**Proteome differences between human HepG2 hepatoblastoma cells and immortalised PH5CH liver cells (1 to 326 of 4575)**

HepG2 is a well-differentiated hepatoblastoma cell line that keeps many hepatocyte functions. PH5CH cells come from non-neoplastic human liver and were immortalised with SV40 large T antigen, which binds and stabilises p53 while blocking its function. Both were grown untreated and analysed whole by label-free data-independent mass spectrometry. Because they are separate lines from different people, the comparison reflects line identity and differentiation state rather than a single perturbation.

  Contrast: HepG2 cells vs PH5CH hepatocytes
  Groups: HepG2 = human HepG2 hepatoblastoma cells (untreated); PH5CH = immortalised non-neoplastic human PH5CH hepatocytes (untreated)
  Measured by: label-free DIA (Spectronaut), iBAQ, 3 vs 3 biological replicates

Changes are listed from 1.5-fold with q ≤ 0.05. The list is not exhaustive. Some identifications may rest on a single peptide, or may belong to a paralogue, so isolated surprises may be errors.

Of 8295 proteins tested, 2322 were higher and 2253 lower in “HepG2” than in “PH5CH”.

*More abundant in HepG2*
DHRS2 (Dehydrogenase/reductase SDR family member 2, mitochondrial) [Q13268]: 22000x, 3/3 agree; VIL1 (Villin-1) [P09327]: 550x, 3/3 agree; RTKN (Rhotekin) [Q9BST9]: 340x, 3/3 agree; ABAT (4-aminobutyrate aminotransferase, mitochondrial) [P80404]: 270x, 3/3 agree; IRAG2 (Inositol 1,4,5-triphosphate receptor associated 2) [Q12912]: 260x, 3/3 agree; HPD (4-hydroxyphenylpyruvate dioxygenase) [P32754]: 240x, 3/3 agree; ARID3A (AT-rich interactive domain-containing protein 3A) [Q99856]: 180x, 3/3 agree; FABP1 (Fatty acid-binding protein, liver) [P07148]: 170x, 3/3 agree; HNF4A (Hepatocyte nuclear factor 4-alpha) [P41235]: 140x, 3/3 agree.
SH3BGRL2 (SH3 domain-binding glutamic acid-rich-like protein 2) [Q9UJC5]: 140x, 3/3 agree; MAOB (Amine oxidase [flavin-containing] B) [P27338]: 130x, 3/3 agree; SLC35D2 (Nucleotide sugar transporter SLC35D2) [Q76EJ3]: 120x, 3/3 agree; AGMAT (Guanidino acid hydrolase, mitochondrial) [Q9BSE5]: 110x, 3/3 agree; S100P (Protein S100-P) [P25815]: 110x, 3/3 agree; IQGAP2 (Ras GTPase-activating-like protein IQGAP2) [Q13576]: 110x, 3/3 agree; MYH14 (Myosin-14) [Q7Z406]: 110x, 3/3 agree; SARDH (Sarcosine dehydrogenase, mitochondrial) [Q9UL12]: 97x, 3/3 agree; ACSL5 (Long-chain-fatty-acid--CoA ligase 5) [Q9ULC5]: 93x, 3/3 agree.
GLDC (Glycine dehydrogenase (decarboxylating), mitochondrial) [P23378]: 91x, 3/3 agree; PECR (Peroxisomal trans-2-enoyl-CoA reductase) [Q9BY49]: 89x, 3/3 agree; A1CF (APOBEC1 complementation factor) [Q9NQ94]: 89x, 3/3 agree; EPCAM (Epithelial cell adhesion molecule) [P16422]: 89x, 3/3 agree; RELN (Reelin) [P78509]: 86x, 3/3 agree; GSTT1 (Glutathione S-transferase theta-1) [P30711]: 77x, 3/3 agree; HOOK1 (Protein Hook homolog 1) [Q9UJC3]: 76x, 3/3 agree; AKR1C2 (Aldo-keto reductase family 1 member C2) [P52895]: 71x, 3/3 agree; LYZ (Lysozyme C) [P61626]: 70x, 3/3 agree.
CES1 (Liver carboxylesterase 1) [P23141]: 67x, 3/3 agree; TMT1A (Thiol S-methyltransferase TMT1A) [Q9H8H3]: 63x, 3/3 agree; ALDH1A1 (Aldehyde dehydrogenase 1A1) [P00352]: 63x, 3/3 agree; PALMD (Palmdelphin) [Q9NP74]: 58x, 3/3 agree; DSP (Desmoplakin) [P15924]: 57x, 3/3 agree; SLC2A3 (Solute carrier family 2, facilitated glucose transporter member 3) [P11169]: 54x, 3/3 agree; KYNU (Kynureninase) [Q16719]: 54x, 3/3 agree; CYP4F11 (Cytochrome P450 4F11) [Q9HBI6]: 53x, 3/3 agree; ENTPD5 (Nucleoside diphosphate phosphatase ENTPD5) [O75356]: 52x, 3/3 agree.
KMT2B (Histone-lysine N-methyltransferase 2B) [Q9UMN6]: 51x, 3/3 agree; ENPP1 (Ectonucleotide pyrophosphatase/phosphodiesterase family member 1) [P22413]: 49x, 3/3 agree; IGSF1 (Immunoglobulin superfamily member 1) [Q8N6C5]: 48x, 3/3 agree; CES2 (Cocaine esterase) [O00748]: 48x, 3/3 agree; SPTLC3 (Serine palmitoyltransferase 3) [Q9NUV7]: 47x, 3/3 agree; ZNF266 (Zinc finger protein 266) [Q14584]: 46x, 2/2 agree; PCK2 (Phosphoenolpyruvate carboxykinase [GTP], mitochondrial) [Q16822]: 41x, 3/3 agree; CTH (Cystathionine gamma-lyase) [P32929]: 40x, 3/3 agree; C2 (Complement C2) [P06681]: 38x, 3/3 agree.
PAH (Phenylalanine-4-hydroxylase) [P00439]: 38x, 3/3 agree; STARD10 (START domain-containing protein 10) [Q9Y365]: 37x, 3/3 agree; FMO5 (Flavin-containing monooxygenase 5) [P49326]: 37x, 3/3 agree; ANPEP (Aminopeptidase N) [P15144]: 35x, 3/3 agree; SEC11C (Signal peptidase complex catalytic subunit SEC11C) [Q9BY50]: 34x, 3/3 agree; MDK (Midkine) [P21741]: 32x, 3/3 agree; TKFC (Triokinase/FMN cyclase) [Q3LXA3]: 32x, 3/3 agree; FAS (Tumor necrosis factor receptor superfamily member 6) [P25445]: 32x, 3/3 agree; VWA1 (von Willebrand factor A domain-containing protein 1) [Q6PCB0]: 32x, 3/3 agree.
XYLB (Xylulose kinase) [O75191]: 31x, 3/3 agree; EVPL (Envoplakin) [Q92817]: 31x, 3/3 agree; PEG10 (Retrotransposon-derived protein PEG10) [Q86TG7]: 30x, 3/3 agree; IDNK (Probable gluconokinase) [Q5T6J7]: 30x, 3/3 agree; MGST1 (Microsomal glutathione S-transferase 1) [P10620]: 29x, 3/3 agree; MPP7 (MAGUK p55 subfamily member 7) [Q5T2T1]: 29x, 3/3 agree; FGFR4 (Fibroblast growth factor receptor 4) [P22455]: 28x, 3/3 agree; CTNNBIP1 (Beta-catenin-interacting protein 1) [Q9NSA3]: 27x, 3/3 agree; AKR1C1 (Aldo-keto reductase family 1 member C1) [Q04828]: 27x, 3/3 agree.
PLD1 (Phospholipase D1) [Q13393]: 26x, 3/3 agree; TBX3 (T-box transcription factor TBX3) [O15119]: 26x, 3/3 agree; DMD (Dystrophin) [P11532]: 26x, 3/3 agree; HKDC1 (Hexokinase HKDC1) [Q2TB90]: 26x, 3/3 agree; PDLIM3 (PDZ and LIM domain protein 3) [Q53GG5]: 26x, 3/3 agree; CENPA (Histone H3-like centromeric protein A) [P49450]: 25x, 3/3 agree; MANBA (Beta-mannosidase) [O00462]: 25x, 3/3 agree; RPS4Y1 (Small ribosomal subunit protein eS4, Y isoform 1) [P22090]: 25x, 3/3 agree; ARSL (Arylsulfatase L) [P51690]: 24x, 3/3 agree.
SEMA3B (Semaphorin-3B) [Q13214]: 24x, 3/3 agree; BHMT2 (S-methylmethionine--homocysteine S-methyltransferase BHMT2) [Q9H2M3]: 22x, 3/3 agree; ALDH5A1 (Succinate-semialdehyde dehydrogenase, mitochondrial) [P51649]: 22x, 3/3 agree; ATG12 (Ubiquitin-like protein ATG12) [O94817]: 21x, 3/3 agree; DUSP22 (Dual specificity protein phosphatase 22) [Q9NRW4]: 21x, 3/3 agree; GDF15 (Growth/differentiation factor 15) [Q99988]: 20x, 3/3 agree; HNMT (Histamine N-methyltransferase) [P50135]: 20x, 3/3 agree; ATP7B (Copper-transporting ATPase 2) [P35670]: 20x, 3/3 agree; FAM169A (Soluble lamin-associated protein of 75 kDa) [Q9Y6X4]: 19x, 3/3 agree.

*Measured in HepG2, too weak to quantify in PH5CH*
GPC3 (Glypican-3) [P51654]: 3/3 replicates; CPLX2 (Complexin-2) [Q6PUV4]: 3/3 replicates; DUSP9 (Dual specificity protein phosphatase 9) [Q99956]: 3/3 replicates; ASGR1 (Asialoglycoprotein receptor 1) [P07306]: 3/3 replicates; MAL2 (Protein MAL2) [Q969L2]: 3/3 replicates; VSNL1 (Visinin-like protein 1) [P62760]: 3/3 replicates; DPP4 (Dipeptidyl peptidase 4) [P27487]: 3/3 replicates; HIC2 (Hypermethylated in cancer 2 protein) [Q96JB3]: 3/3 replicates; PIPOX (Peroxisomal sarcosine oxidase) [Q9P0Z9]: 3/3 replicates; PLLP (Plasmolipin) [Q9Y342]: 3/3 replicates; LIN28B (Protein lin-28 homolog B) [Q6ZN17]: 3/3 replicates; HAAO (3-hydroxyanthranilate 3,4-dioxygenase) [P46952]: 3/3 replicates; MBNL3 (Muscleblind-like protein 3) [Q9NUK0]: 3/3 replicates; NDUFA1 (NADH dehydrogenase [ubiquinone] 1 alpha subcomplex subunit 1) [O15239]: 3/3 replicates; PGC (Gastricsin) [P20142]: 3/3 replicates; PEG3 (Paternally-expressed gene 3 protein) [Q9GZU2]: 3/3 replicates; GAS2 (Growth arrest-specific protein 2) [O43903]: 3/3 replicates; GPX2 (Glutathione peroxidase 2) [P18283]: 3/3 replicates; ORM2 (Alpha-1-acid glycoprotein 2) [P19652]: 3/3 replicates; KHK (Ketohexokinase) [P50053]: 3/3 replicates; STXBP6 (Syntaxin-binding protein 6) [Q8NFX7]: 3/3 replicates; TRIM71 (E3 ubiquitin-protein ligase TRIM71) [Q2Q1W2]: 3/3 replicates; KHDRBS3 (KH domain-containing, RNA-binding, signal transduction-associated protein 3) [O75525]: 3/3 replicates; GGT1 (Glutathione hydrolase 1 proenzyme) [P19440]: 3/3 replicates; CYP2W1 (Cytochrome P450 2W1) [Q8TAV3]: 3/3 replicates; CEACAM1 (Cell adhesion molecule CEACAM1) [P13688]: 3/3 replicates; GIPC2 (PDZ domain-containing protein GIPC2) [Q8TF65]: 3/3 replicates; CCL20 (C-C motif chemokine 20) [P78556]: 3/3 replicates.
AGXT (Alanine--glyoxylate aminotransferase) [P21549]: 3/3 replicates; PRR15 (Proline-rich protein 15) [Q8IV56]: 3/3 replicates; AMT (Aminomethyltransferase, mitochondrial) [P48728]: 3/3 replicates; CA5A (Carbonic anhydrase 5A, mitochondrial) [P35218]: 3/3 replicates; MPZL2 (Myelin protein zero-like protein 2) [O60487]: 3/3 replicates; ADH4 (All-trans-retinol dehydrogenase [NAD(+)] ADH4) [P08319]: 3/3 replicates; SLC38A3 (Sodium-coupled neutral amino acid transporter 3) [Q99624]: 3/3 replicates; SLC39A4 (Zinc transporter ZIP4) [Q6P5W5]: 3/3 replicates; GSTA4 (Glutathione S-transferase A4) [O15217]: 3/3 replicates; CEBPA (CCAAT/enhancer-binding protein alpha) [P49715]: 3/3 replicates; CD74 (HLA class II histocompatibility antigen gamma chain) [P04233]: 3/3 replicates; DDC (Aromatic-L-amino-acid decarboxylase) [P20711]: 3/3 replicates; ABCC2 (ATP-binding cassette sub-family C member 2) [Q92887]: 3/3 replicates; FGL1 (Fibrinogen-like protein 1) [Q08830]: 3/3 replicates; SDHAF3 (Succinate dehydrogenase assembly factor 3, mitochondrial) [Q9NRP4]: 3/3 replicates; UGT2A3 (UDP-glucuronosyltransferase 2A3) [Q6UWM9]: 3/3 replicates; RBP5 (Retinol-binding protein 5) [P82980]: 3/3 replicates; IL1RN (Interleukin-1 receptor antagonist protein) [P18510]: 3/3 replicates; PRODH2 (Hydroxyproline dehydrogenase) [Q9UF12]: 3/3 replicates; GLTPD2 (Glycolipid transfer protein domain-containing protein 2) [A6NH11]: 3/3 replicates; SULT1A2 (Sulfotransferase 1A2) [P50226]: 3/3 replicates; EPS8L3 (Epidermal growth factor receptor kinase substrate 8-like protein 3) [Q8TE67]: 3/3 replicates; PROX1 (Prospero homeobox protein 1) [Q92786]: 3/3 replicates; PON3 (Serum paraoxonase/lactonase 3) [Q15166]: 3/3 replicates; ACOX2 (Peroxisomal acyl-coenzyme A oxidase 2) [Q99424]: 3/3 replicates; CRLF1 (Cytokine receptor-like factor 1) [O75462]: 3/3 replicates; MPC1 (Mitochondrial pyruvate carrier 1) [Q9Y5U8]: 3/3 replicates; MYORG (Myogenesis-regulating glycosidase) [Q6NSJ0]: 3/3 replicates.
MTARC1 (Mitochondrial amidoxime-reducing component 1) [Q5VT66]: 3/3 replicates; GASK1B (Golgi-associated kinase 1B) [Q6UWH4]: 3/3 replicates; PRR5 (Proline-rich protein 5) [P85299]: 3/3 replicates; NGEF (Ephexin-1) [Q8N5V2]: 3/3 replicates; GNG4 (Guanine nucleotide-binding protein G(I)/G(S)/G(O) subunit gamma-4) [P50150]: 3/3 replicates; MXRA8 (Matrix remodeling-associated protein 8) [Q9BRK3]: 3/3 replicates; FOXA1 (Hepatocyte nuclear factor 3-alpha) [P55317]: 3/3 replicates; TSKU (Tsukushi) [Q8WUA8]: 3/3 replicates; GCKR (Glucokinase regulatory protein) [Q14397]: 3/3 replicates; ACY3 (N-acyl-aromatic-L-amino acid amidohydrolase (carboxylate-forming)) [Q96HD9]: 3/3 replicates; FHIT (Bis(5'-adenosyl)-triphosphatase) [P49789]: 3/3 replicates; NKD1 (Protein naked cuticle homolog 1) [Q969G9]: 3/3 replicates; SORL1 (Sortilin-related receptor) [Q92673]: 3/3 replicates; C1orf226 (Uncharacterized protein C1orf226) [A1L170]: 3/3 replicates; MSRB2 (Methionine-R-sulfoxide reductase B2, mitochondrial) [Q9Y3D2]: 3/3 replicates; DLK1 (Protein delta homolog 1) [P80370]: 3/3 replicates; SLC2A2 (Solute carrier family 2, facilitated glucose transporter member 2) [P11168]: 3/3 replicates; CLDN6 (Claudin-6) [P56747]: 3/3 replicates; GATA4 (Transcription factor GATA-4) [P43694]: 3/3 replicates; NR5A1 (Steroidogenic factor 1) [Q13285]: 3/3 replicates; CD36 (Platelet glycoprotein 4) [P16671]: 3/3 replicates; SLC26A6 (Solute carrier family 26 member 6) [Q9BXS9]: 3/3 replicates; NMNAT3 (Nicotinamide/nicotinic acid mononucleotide adenylyltransferase 3) [Q96T66]: 3/3 replicates; GPR108 (Protein GPR108) [Q9NPR9]: 3/3 replicates; TGFBR3 (Transforming growth factor beta receptor type 3) [Q03167]: 3/3 replicates; DDO (D-aspartate oxidase) [Q99489]: 3/3 replicates.

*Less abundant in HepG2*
SOX17 (Transcription factor SOX-17) [Q9H6I2]: 130000x, 3/3 agree; BASP1 (Brain acid soluble protein 1) [P80723]: 2200x, 3/3 agree; CTSZ (Cathepsin Z) [Q9UBR2]: 530x, 2/2 agree; ANXA1 (Annexin A1) [P04083]: 390x, 3/3 agree; IFT27 (Intraflagellar transport protein 27 homolog) [Q9BW83]: 350x, 3/3 agree; MSN (Moesin) [P26038]: 350x, 3/3 agree; VIM (Vimentin) [P08670]: 310x, 3/3 agree; GSTP1 (Glutathione S-transferase P) [P09211]: 210x, 3/3 agree; ZNF185 (Zinc finger protein 185) [O15231]: 190x, 3/3 agree; HNF1B (Hepatocyte nuclear factor 1-beta) [P35680]: 180x, 2/2 agree; NNMT (Nicotinamide N-methyltransferase) [P40261]: 180x, 3/3 agree; BICC1 (Protein bicaudal C homolog 1) [Q9H694]: 170x, 3/3 agree; AMPH (Amphiphysin) [P49418]: 170x, 3/3 agree; SYDE1 (Rho GTPase-activating protein SYDE1) [Q6ZW31]: 160x, 3/3 agree; ANK1 (Ankyrin-1) [P16157]: 130x, 2/2 agree; UCHL1 (Ubiquitin carboxyl-terminal hydrolase isozyme L1) [P09936]: 130x, 3/3 agree; PDGFRB (Platelet-derived growth factor receptor beta) [P09619]: 120x, 2/2 agree; LARP6 (La-related protein 6) [Q9BRS8]: 120x, 2/2 agree; FLNC (Filamin-C) [Q14315]: 120x, 3/3 agree; MICB (MHC class I polypeptide-related sequence B) [Q29980]: 110x, 3/3 agree; H1-1 (Histone H1.1) [Q02539]: 110x, 2/2 agree; TP53 (Cellular tumor antigen p53) [P04637]: 110x, 3/3 agree; RND3 (Rho-related GTP-binding protein RhoE) [P61587]: 100x, 2/2 agree; MYOF (Myoferlin) [Q9NZM1]: 86x, 3/3 agree; ANXA2 (Annexin A2) [P07355]: 86x, 3/3 agree.
GPX8 (Probable glutathione peroxidase 8) [Q8TED1]: 84x, 3/3 agree; PODXL (Podocalyxin) [O00592]: 83x, 2/2 agree; YAE1 (Protein YAE1 homolog) [Q9NRH1]: 78x, 3/3 agree; PRR36 (Proline-rich protein 36) [Q9H6K5]: 73x, 2/2 agree; CDC25B (M-phase inducer phosphatase 2) [P30305]: 68x, 2/2 agree; DOCK10 (Dedicator of cytokinesis protein 10) [Q96BY6]: 67x, 3/3 agree; PDE1C (Dual specificity calcium/calmodulin-dependent 3',5'-cyclic nucleotide phosphodiesterase 1C) [Q14123]: 67x, 2/2 agree; AGR2 (Anterior gradient protein 2 homolog) [O95994]: 61x, 3/3 agree; LRRC58 (Leucine-rich repeat-containing protein 58) [Q96CX6]: 61x, 2/2 agree; RBM23 (Probable RNA-binding protein 23) [Q86U06]: 57x, 3/3 agree; CAMKK1 (Calcium/calmodulin-dependent protein kinase kinase 1) [Q8N5S9]: 55x, 2/2 agree; ATL3 (Atlastin-3) [Q6DD88]: 54x, 3/3 agree; AKT3 (RAC-gamma serine/threonine-protein kinase) [Q9Y243]: 54x, 3/3 agree; GLI2 (Zinc finger protein GLI2) [P10070]: 53x, 2/2 agree; DNAJC15 (DnaJ homolog subfamily C member 15) [Q9Y5T4]: 51x, 3/3 agree; SYNPO (Synaptopodin) [Q8N3V7]: 51x, 3/3 agree; IFI16 (Gamma-interferon-inducible protein 16) [Q16666]: 51x, 2/2 agree; PLCB4 (1-phosphatidylinositol 4,5-bisphosphate phosphodiesterase beta-4) [Q15147]: 46x, 2/2 agree; H1-3 (Histone H1.3) [P16402]: 45x, 3/3 agree; FOSL1 (Fos-related antigen 1) [P15407]: 43x, 3/3 agree; EFEMP1 (EGF-containing fibulin-like extracellular matrix protein 1) [Q12805]: 43x, 3/3 agree; RECQL4 (ATP-dependent DNA helicase Q4) [O94761]: 42x, 3/3 agree; NUAK2 (NUAK family SNF1-like kinase 2) [Q9H093]: 41x, 2/2 agree; SKA3 (Spindle and kinetochore-associated protein 3) [Q8IX90]: 40x, 2/2 agree; CDC42EP2 (Cdc42 effector protein 2) [O14613]: 40x, 3/3 agree.
S100A6 (Protein S100-A6) [P06703]: 37x, 3/3 agree; FOXC2 (Forkhead box protein C2) [Q99958]: 35x, 2/2 agree; ME1 (NADP-dependent malic enzyme) [P48163]: 34x, 3/3 agree; RANGRF (Ran guanine nucleotide release factor) [Q9HD47]: 34x, 3/3 agree; MEA1 (Male-enhanced antigen 1) [Q16626]: 33x, 3/3 agree; TNFAIP2 (Tumor necrosis factor alpha-induced protein 2) [Q03169]: 32x, 2/2 agree; PEX6 (Peroxisomal ATPase PEX6) [Q13608]: 32x, 3/3 agree; NAPRT (Nicotinate phosphoribosyltransferase) [Q6XQN6]: 31x, 2/2 agree; ANKRD1 (Ankyrin repeat domain-containing protein 1) [Q15327]: 31x, 3/3 agree; FHL1 (Four and a half LIM domains protein 1) [Q13642]: 30x, 3/3 agree; PTPN14 (Tyrosine-protein phosphatase non-receptor type 14) [Q15678]: 29x, 3/3 agree; PAPSS2 (Bifunctional 3'-phosphoadenosine 5'-phosphosulfate synthase 2) [O95340]: 29x, 3/3 agree; PFKP (ATP-dependent 6-phosphofructokinase, platelet type) [Q01813]: 28x, 3/3 agree; CCDC9B (Coiled-coil domain-containing protein 9B) [Q6ZUT6]: 27x, 3/3 agree; EGFR (Epidermal growth factor receptor) [P00533]: 27x, 3/3 agree; HTATIP2 (Protein HTATIP2) [Q9BUP3]: 26x, 3/3 agree; TAGLN2 (Transgelin-2) [P37802]: 26x, 3/3 agree; APEX2 (DNA-(apurinic or apyrimidinic site) endonuclease 2) [Q9UBZ4]: 26x, 2/2 agree; AXL (Tyrosine-protein kinase receptor UFO) [P30530]: 26x, 3/3 agree; EHD2 (EH domain-containing protein 2) [Q9NZN4]: 25x, 3/3 agree; PALLD (Palladin) [Q8WX93]: 25x, 3/3 agree; RAB3B (Ras-related protein Rab-3B) [P20337]: 25x, 3/3 agree; TRIP6 (Thyroid receptor-interacting protein 6) [Q15654]: 24x, 2/2 agree; CEP55 (Centrosomal protein of 55 kDa) [Q53EZ4]: 23x, 3/3 agree; UGCG (Ceramide glucosyltransferase) [Q16739]: 22x, 2/2 agree.
RAC2 (Ras-related C3 botulinum toxin substrate 2) [P15153]: 22x, 3/3 agree; SPARC (SPARC) [P09486]: 22x, 3/3 agree; PPP1R3D (Protein phosphatase 1 regulatory subunit 3D) [O95685]: 22x, 2/2 agree; CHD3 (Chromodomain-helicase-DNA-binding protein 3) [Q12873]: 21x, 3/3 agree; NEXN (Nexilin) [Q0ZGT2]: 21x, 3/3 agree; CAVIN1 (Caveolae-associated protein 1) [Q6NZI2]: 21x, 3/3 agree.

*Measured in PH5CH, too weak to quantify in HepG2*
TMSB4X (Thymosin beta-4) [P62328]: 3/3 replicates; SRI (Sorcin) [P30626]: 3/3 replicates; ANXA8 (Annexin A8) [P13928]: 3/3 replicates; S100A2 (Protein S100-A2) [P29034]: 3/3 replicates; RAB34 (Ras-related protein Rab-34) [Q9BZG1]: 3/3 replicates; CD44 (CD44 antigen) [P16070]: 3/3 replicates; KCTD12 (BTB/POZ domain-containing protein KCTD12) [Q96CX2]: 3/3 replicates; OCIAD2 (OCIA domain-containing protein 2) [Q56VL3]: 3/3 replicates; GJA1 (Gap junction alpha-1 protein) [P17302]: 3/3 replicates; CRABP2 (Cellular retinoic acid-binding protein 2) [P29373]: 3/3 replicates; TSPO (Translocator protein) [P30536]: 3/3 replicates; CDC42EP3 (Cdc42 effector protein 3) [Q9UKI2]: 3/3 replicates; PRPH (Peripherin) [P41219]: 3/3 replicates; IGFBP7 (Insulin-like growth factor-binding protein 7) [Q16270]: 3/3 replicates; BGN (Biglycan) [P21810]: 3/3 replicates; BCAT2 (Branched-chain-amino-acid aminotransferase, mitochondrial) [O15382]: 3/3 replicates; GOLM1 (Golgi membrane protein 1) [Q8NBJ4]: 3/3 replicates.
TCEAL3 (Transcription elongation factor A protein-like 3) [Q969E4]: 3/3 replicates; TEX30 (Testis-expressed protein 30) [Q5JUR7]: 3/3 replicates; RASSF8 (Ras association domain-containing protein 8) [Q8NHQ8]: 3/3 replicates; ARHGDIB (Rho GDP-dissociation inhibitor 2) [P52566]: 3/3 replicates; GPSM1 (G-protein-signaling modulator 1) [Q86YR5]: 3/3 replicates; PTX3 (Pentraxin-related protein PTX3) [P26022]: 3/3 replicates; HSPB8 (Heat shock protein beta-8) [Q9UJY1]: 3/3 replicates; IMUP (Immortalization up-regulated protein) [Q9GZP8]: 3/3 replicates; PIMREG (Protein PIMREG) [Q9BSJ6]: 3/3 replicates; TNFRSF12A (Tumor necrosis factor receptor superfamily member 12A) [Q9NP84]: 3/3 replicates; INA (Alpha-internexin) [Q16352]: 3/3 replicates; SLC43A3 (Equilibrative nucleobase transporter 1) [Q8NBI5]: 3/3 replicates; HYI (Putative hydroxypyruvate isomerase) [Q5T013]: 3/3 replicates; MLLT11 (Protein AF1q) [Q13015]: 3/3 replicates; GALNT7 (N-acetylgalactosaminyltransferase 7) [Q86SF2]: 3/3 replicates; PLAAT3 (Phospholipase A and acyltransferase 3) [P53816]: 3/3 replicates; KIRREL1 (Kin of IRRE-like protein 1) [Q96J84]: 3/3 replicates.
SCD5 (Stearoyl-CoA desaturase 5) [Q86SK9]: 3/3 replicates; EMC10 (ER membrane protein complex subunit 10) [Q5UCC4]: 3/3 replicates; NPEPL1 (Probable aminopeptidase NPEPL1) [Q8NDH3]: 3/3 replicates; FGF2 (Fibroblast growth factor 2) [P09038]: 3/3 replicates; CSPG4 (Chondroitin sulfate proteoglycan 4) [Q6UVK1]: 3/3 replicates; ETS1 (Protein C-ets-1) [P14921]: 3/3 replicates; FZD7 (Frizzled-7) [O75084]: 3/3 replicates; LYSMD2 (LysM and putative peptidoglycan-binding domain-containing protein 2) [Q8IV50]: 3/3 replicates; UBE2W (Ubiquitin-conjugating enzyme E2 W) [Q96B02]: 3/3 replicates; WIPF1 (WAS/WASL-interacting protein family member 1) [O43516]: 3/3 replicates; NFIB (Nuclear factor 1 B-type) [O00712]: 3/3 replicates; TFAP2A (Transcription factor AP-2-alpha) [P05549]: 3/3 replicates; FZD2 (Frizzled-2) [Q14332]: 3/3 replicates; RTL8A (Retrotransposon Gag-like protein 8A) [Q9BWD3]: 3/3 replicates; HSPB6 (Heat shock protein beta-6) [O14558]: 3/3 replicates; CDCA7L (Cell division cycle-associated 7-like protein) [Q96GN5]: 3/3 replicates; GREM1 (Gremlin-1) [O60565]: 3/3 replicates.
RPP25 (Ribonuclease P protein subunit p25) [Q9BUL9]: 3/3 replicates; HMGN5 (High mobility group nucleosome-binding domain-containing protein 5) [P82970]: 3/3 replicates; SELENOM (Selenoprotein M) [Q8WWX9]: 3/3 replicates; SAV1 (Protein salvador homolog 1) [Q9H4B6]: 3/3 replicates; KLF5 (Krueppel-like factor 5) [Q13887]: 3/3 replicates; ENG (Endoglin) [P17813]: 3/3 replicates; TSTD1 (Thiosulfate:glutathione sulfurtransferase) [Q8NFU3]: 3/3 replicates; SNCA (Alpha-synuclein) [P37840]: 3/3 replicates; APBB1 (Amyloid beta precursor protein binding family B member 1) [O00213]: 3/3 replicates; CYBRD1 (Plasma membrane ascorbate-dependent reductase CYBRD1) [Q53TN4]: 3/3 replicates; CCDC80 (Coiled-coil domain-containing protein 80) [Q76M96]: 3/3 replicates; TPD52L1 (Tumor protein D53) [Q16890]: 3/3 replicates; CD82 (CD82 antigen) [P27701]: 3/3 replicates; NRGN (Neurogranin) [Q92686]: 3/3 replicates; UMAD1 (UBAP1-MVB12-associated (UMA)-domain containing protein 1) [C9J7I0]: 3/3 replicates; PRSS23 (Serine protease 23) [O95084]: 3/3 replicates; RAB6B (Ras-related protein Rab-6B) [Q9NRW1]: 3/3 replicates.
SETD4 (SET domain-containing protein 4) [Q9NVD3]: 3/3 replicates; ARHGEF10 (Rho guanine nucleotide exchange factor 10) [O15013]: 3/3 replicates; EVA1B (Protein eva-1 homolog B) [Q9NVM1]: 3/3 replicates; DPY30 (Protein dpy-30 homolog) [Q9C005]: 3/3 replicates; ENPP4 (Bis(5'-adenosyl)-triphosphatase ENPP4) [Q9Y6X5]: 3/3 replicates; SYP (Synaptophysin) [P08247]: 3/3 replicates; ITGA11 (Integrin alpha-11) [Q9UKX5]: 3/3 replicates; SYNC (Syncoilin) [Q9H7C4]: 3/3 replicates; CRB2 (Protein crumbs homolog 2) [Q5IJ48]: 3/3 replicates; SRGN (Serglycin) [P10124]: 3/3 replicates; ARAP3 (Arf-GAP with Rho-GAP domain, ANK repeat and PH domain-containing protein 3) [Q8WWN8]: 3/3 replicates; STING1 (Stimulator of interferon genes protein) [Q86WV6]: 3/3 replicates; MED21 (Mediator of RNA polymerase II transcription subunit 21) [Q13503]: 3/3 replicates; MCOLN1 (Mucolipin-1) [Q9GZU1]: 3/3 replicates.

Hepatocyte markers are higher in HepG2, including HNF4A, liver fatty acid-binding protein, carboxylesterase 1 and the asialoglycoprotein receptor; glypican-3 and LIN28B, typical of hepatoblastoma, are detected only in HepG2. PH5CH instead carries mesenchymal and progenitor-like proteins such as vimentin, CD44, SOX17 and HNF1B. The much higher p53 in PH5CH fits its stabilisation by large T antigen; the two lines were also kept in different media (RPMI versus DMEM).